Western diet versus normal diet in wild-type mouse peritoneal macrophages: lipidome

Wild-type male mice were fed a Western diet high in milk fat and cholesterol, or a normal diet, for twelve weeks. Macrophages were then elicited into the peritoneal cavity with thioglycollate and analysed immediately after harvest. The targeted lipid panel covered cholesteryl esters, free fatty acids, eicosanoids, sterols and phospholipids.

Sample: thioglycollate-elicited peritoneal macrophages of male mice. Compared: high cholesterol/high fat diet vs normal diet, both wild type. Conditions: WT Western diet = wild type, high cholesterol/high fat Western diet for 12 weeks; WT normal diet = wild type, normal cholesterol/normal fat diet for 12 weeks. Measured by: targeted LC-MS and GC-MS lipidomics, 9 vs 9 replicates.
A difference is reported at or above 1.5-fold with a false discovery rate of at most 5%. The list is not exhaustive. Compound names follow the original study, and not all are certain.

Of 264 compounds tested, 57 were higher and 25 lower in “WT Western diet” than in “WT normal diet”.

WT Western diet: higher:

| metabolite | fold change | consistent replicates | q |
| --- | --- | --- | --- |
| CE 16:2 | 61-fold | 9/9 | 6e-11 |
| CE 14:0 | 36-fold | 9/9 | 2e-11 |
| CE 22:6 | 33-fold | 9/9 | 9e-06 |
| CE 16:1 | 27-fold | 9/9 | 6e-11 |
| CE 20:4 | 20-fold | 9/9 | 2e-05 |
| CE 22:1 | 16-fold | 9/9 | 3e-09 |
| CE 18:1 | 16-fold | 9/9 | 8e-09 |
| CE 18:2 | 15-fold | 9/9 | 1e-08 |
| CE 20:1 | 11-fold | 9/9 | 1e-08 |
| CE 20:2 | 8.8-fold | 9/9 | 2e-09 |
| FA 17:1 | 8.7-fold | 9/9 | 1e-08 |
| CE 18:0 | 8.5-fold | 9/9 | 4e-10 |
| CE 20:0 | 8-fold | 9/9 | 1e-07 |
| EPA | 7.3-fold | 9/9 | 1e-10 |
| CE 16:0 | 5.3-fold | 9/9 | 7e-08 |
| Palmitoleic acid | 5-fold | 9/9 | 4e-09 |
| Pentadecanoic acid | 4.2-fold | 9/9 | 6e-11 |
| FA 22:5 | 3.7-fold | 9/9 | 6e-09 |
| 8-HETE | 3.2-fold | 9/9 | 2e-05 |
| CL 70:5 | 3-fold | 9/9 | 7e-08 |
| PI 38:2 | 2.9-fold | 8/8 | 1e-09 |
| PS 40:7 | 2.8-fold | 8/8 | 2e-05 |
| Myristic acid | 2.7-fold | 9/9 | 8e-09 |
| Lauric acid | 2.6-fold | 9/9 | 0.01 |
| 15(S)-HETE | 2.5-fold | 9/9 | 1e-07 |
| PE 32:1 | 2.4-fold | 8/8 | 7e-08 |
| PA 32:1 | 2.3-fold | 8/8 | 6e-05 |
| PS 32:1 | 2.3-fold | 8/8 | 4e-08 |
| 5-HETE | 2.3-fold | 9/9 | 9e-05 |
| PE 32:2 | 2.3-fold | 8/8 | 4e-06 |
| PGD2 | 2.2-fold | 9/9 | 7e-06 |
| PC 32:2 | 2.1-fold | 8/8 | 1e-08 |
| DHA | 2.1-fold | 9/9 | 8e-07 |
| PI 36:5 | 2-fold | 8/8 | 7e-07 |
| PI 38:6 | 2-fold | 8/8 | 1e-07 |
| Stearidonic acid | 2-fold | 9/9 | 4e-07 |
| Margaric acid | 1.9-fold | 9/9 | 7e-07 |
| PS 38:5 | 1.9-fold | 8/8 | 6e-06 |
| Cer 18:0;O2/24:0 | 1.8-fold | 7/9 | 0.03 |
| PC 32:1 | 1.8-fold | 8/8 | 4e-08 |
| Palmitic acid | 1.8-fold | 9/9 | 1e-05 |
| PE O-36:1 | 1.8-fold | 8/8 | 3e-07 |
| Sphinganine | 1.8-fold | 8/9 | 0.001 |
| Dihomo-gamma-linolenic acid | 1.7-fold | 9/9 | 0.0002 |
| Cer 18:0;O2/24:1 | 1.7-fold | 8/9 | 0.01 |
| PI 40:7 | 1.7-fold | 8/8 | 2e-06 |
| PC P-36:0 or PC O-36:1 | 1.7-fold | 8/8 | 9e-06 |
| PI 38:3 | 1.7-fold | 8/8 | 1e-05 |
| Tricosanoic acid | 1.7-fold | 9/9 | 4e-05 |
| PC 36:0 | 1.7-fold | 8/8 | 0.0001 |
| PI 38:5 | 1.7-fold | 8/8 | 2e-07 |
| PE O-38:2 | 1.6-fold | 8/8 | 9e-06 |
| Erucic acid | 1.6-fold | 9/9 | 0.0005 |
| PI 36:0 | 1.5-fold | 8/8 | 7e-05 |
| PI 40:6 | 1.5-fold | 8/8 | 2e-07 |
| 24S-Hydroxycholesterol | 1.5-fold | 5/5 | 0.04 |
| CL 70:4 | 1.5-fold | 9/9 | 0.002 |

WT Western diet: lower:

| molecule | fold change | consistent replicates | q |
| --- | --- | --- | --- |
| PGJ2 | 6-fold | 9/9 | 0.0001 |
| CL 72:8 | 4.7-fold | 9/9 | 3e-12 |
| FA 22:2 | 3.3-fold | 9/9 | 3e-09 |
| PS 40:4 | 3-fold | 8/8 | 3e-09 |
| FA 20:2 | 2.8-fold | 9/9 | 2e-08 |
| 24,25-Epoxycholesterol | 2.8-fold | 5/5 | 0.0006 |
| PA 40:4 | 2.7-fold | 8/8 | 1e-05 |
| CL 74:9 | 2.7-fold | 9/9 | 1e-08 |
| CL 74:7 | 2.6-fold | 9/9 | 2e-06 |
| PI 40:4 | 2.4-fold | 8/8 | 1e-08 |
| Adrenic acid | 2.2-fold | 9/9 | 3e-06 |
| CL 72:7 | 2.2-fold | 9/9 | 1e-07 |
| PC 40:4 | 2.1-fold | 8/8 | 6e-06 |
| PA 40:3 | 2-fold | 8/8 | 0.008 |
| PA 34:0 | 2-fold | 8/8 | 7e-06 |
| CL 74:8 | 1.9-fold | 9/9 | 4e-05 |
| PA 32:0 | 1.9-fold | 8/8 | 0.0001 |
| PG 40:5 | 1.8-fold | 8/8 | 9e-05 |
| PE 38:4 | 1.7-fold | 8/8 | 1e-05 |
| PS 32:0 | 1.6-fold | 8/8 | 5e-05 |
| PS 36:2 | 1.6-fold | 8/8 | 1e-07 |
| Linoleic acid | 1.5-fold | 9/9 | 0.002 |
| PC 38:4 | 1.5-fold | 8/8 | 0.0001 |

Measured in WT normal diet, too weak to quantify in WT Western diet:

| metabolite | replicates detected |
| --- | --- |
| 14(15)-EpETE | 9/9 |
| 12-Oxo-ETE | 9/9 |

Cholesteryl esters make up most of the largest increases, with CE 16:2, CE 14:0 and CE 22:6 each rising more than 30-fold, which indicates that the cells store dietary cholesterol in esterified form. Several polyunsaturated cardiolipins (CL 72:8, CL 74:7, CL 74:9) and prostaglandin J2 are lower. Free odd-chain and monounsaturated fatty acids such as pentadecanoic and palmitoleic acid rise as well, in line with a milk-fat-rich diet.